== Human HEK293T lysate proteins captured by histone H1.2 ubiquitylated at lysine 206 compared with unmodified H1.2 ==

Lysine 206 lies in the long, disordered C-terminal tail of histone H1.2, which binds linker DNA. Recombinant human H1.2 was mono-ubiquitylated at this position through a non-cleavable triazole linkage made by click chemistry. Tagged modified and unmodified H1.2 were each used as bait in pull-downs from HEK293T cell lysate, so the comparison reveals proteins whose binding depends on ubiquitin placed in the tail.

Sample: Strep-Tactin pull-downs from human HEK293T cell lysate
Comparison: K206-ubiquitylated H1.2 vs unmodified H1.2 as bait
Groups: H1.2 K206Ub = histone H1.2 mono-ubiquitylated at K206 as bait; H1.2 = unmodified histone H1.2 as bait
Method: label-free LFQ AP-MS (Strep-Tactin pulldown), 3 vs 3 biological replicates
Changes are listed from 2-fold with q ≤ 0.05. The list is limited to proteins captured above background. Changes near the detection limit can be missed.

Of 1687 proteins compared, 37 were higher and 2 lower in “H1.2 K206Ub” than in “H1.2”.

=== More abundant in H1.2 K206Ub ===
USP24 – Ubiquitin carboxyl-terminal hydrolase 24 [Q9UPU5] [100×, 3/3 agree, q=0.01]
BABAM2 – BRISC and BRCA1-A complex member 2 [Q9NXR7] [48×, 3/3 agree, q=0.003]
BABAM1 – BRISC and BRCA1-A complex member 1 [Q9NWV8] [33×, 3/3 agree, q=0.002]
RAD18 – E3 ubiquitin-protein ligase RAD18 [Q9NS91] [32×, 3/3 agree, q=0.01]
ARIH1 – E3 ubiquitin-protein ligase ARIH1 [Q9Y4X5] [32×, 3/3 agree, q=0.05]
BRCC3 – Lys-63-specific deubiquitinase BRCC36 [P46736] [30×, 3/3 agree, q=0.002]
NISCH – Nischarin [Q9Y2I1] [24×, 3/3 agree, q=0.04]
RNF126 – E3 ubiquitin-protein ligase RNF126 [Q9BV68] [14×, 3/3 agree, q=0.008]
ARMC8 – Armadillo repeat-containing protein 8 [Q8IUR7] [14×, 3/3 agree, q=0.002]
CUL1 – Cullin-1 [Q13616] [14×, 3/3 agree, q=0.003]
NCS1 – Neuronal calcium sensor 1 [P62166] [11×, 3/3 agree, q=0.04]
USP7 – Ubiquitin carboxyl-terminal hydrolase 7 [Q93009] [10×, 3/3 agree, q=0.02]
RANBP9 – Ran-binding protein 9 [Q96S59] [9.7×, 3/3 agree, q=0.03]
RANBP10 – Ran-binding protein 10 [Q6VN20] [7.7×, 3/3 agree, q=0.04]
COPS7A – COP9 signalosome complex subunit 7a [Q9UBW8] [6.7×, 3/3 agree, q=0.003]
GPS1 – COP9 signalosome complex subunit 1 [Q13098] [6.3×, 3/3 agree, q=0.002]
USP9X – Ubiquitin carboxyl-terminal hydrolase 9X [Q93008] [5.9×, 3/3 agree, q=0.002]
CUL4A – Cullin-4A [Q13619] [5.5×, 3/3 agree, q=0.04]
CUL4B – Cullin-4B [Q13620] [4.9×, 3/3 agree, q=0.01]
COPS2 – COP9 signalosome complex subunit 2 [P61201] [4.4×, 3/3 agree, q=0.01]
UBE2O – (E3-independent) E2 ubiquitin-conjugating enzyme [Q9C0C9] [3.9×, 3/3 agree, q=0.03]
HUWE1 – E3 ubiquitin-protein ligase HUWE1 [Q7Z6Z7] [3.9×, 3/3 agree, q=0.01]
COPS6 – COP9 signalosome complex subunit 6 [Q7L5N1] [3.8×, 3/3 agree, q=0.01]
COPS7B – COP9 signalosome complex subunit 7b [Q9H9Q2] [3.7×, 3/3 agree, q=0.01]
KCMF1 – E3 ubiquitin-protein ligase KCMF1 [Q9P0J7] [3.7×, 3/3 agree, q=0.05]
YPEL5 – Protein yippee-like 5 [P62699] [3.7×, 3/3 agree, q=0.02]
WDR26 – WD repeat-containing protein 26 [Q9H7D7] [3.4×, 3/3 agree, q=0.01]
COPS8 – COP9 signalosome complex subunit 8 [Q99627] [3.4×, 3/3 agree, q=0.01]
COPS5 – COP9 signalosome complex subunit 5 [Q92905] [3.3×, 3/3 agree, q=0.03]
ZZEF1 – Zinc finger ZZ-type and EF-hand domain-containing protein 1 [O43149] [3.1×, 3/3 agree, q=0.03]
COPS4 – COP9 signalosome complex subunit 4 [Q9BT78] [3.1×, 3/3 agree, q=0.02]
GID8 – Glucose-induced degradation protein 8 homolog [Q9NWU2] [2.8×, 3/3 agree, q=0.03]
NEDD8 – Ubiquitin-like protein NEDD8 [Q15843] [2.7×, 3/3 agree, q=0.03]
UBR4 – E3 ubiquitin-protein ligase UBR4 [Q5T4S7] [2.3×, 3/3 agree, q=0.03]

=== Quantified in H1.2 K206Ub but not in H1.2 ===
WRNIP1 – ATPase WRNIP1 [Q96S55] [3/3 replicates]
USP16 – Ubiquitin carboxyl-terminal hydrolase 16 [Q9Y5T5] [3/3 replicates]
GID4 – Glucose-induced degradation protein 4 homolog [Q8IVV7] [3/3 replicates]

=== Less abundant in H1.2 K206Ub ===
DCAF1 – DDB1- and CUL4-associated factor 1 [Q9Y4B6] [3.2×, 3/3 agree, q=0.01]
NUP153 – Nuclear pore complex protein Nup153 [P49790] [3×, 3/3 agree, q=0.01]

The proteins gained are mainly ubiquitin-related: USP24, USP7, USP9X and USP16, BRISC/BRCA1-A subunits, E3 ligases, and cullins with COP9 signalosome subunits. Components of the CTLH E3 ligase complex (RANBP9, RANBP10, ARMC8, WDR26, YPEL5, GID8, GID4) are also gained. Few partners of unmodified H1.2 are lost.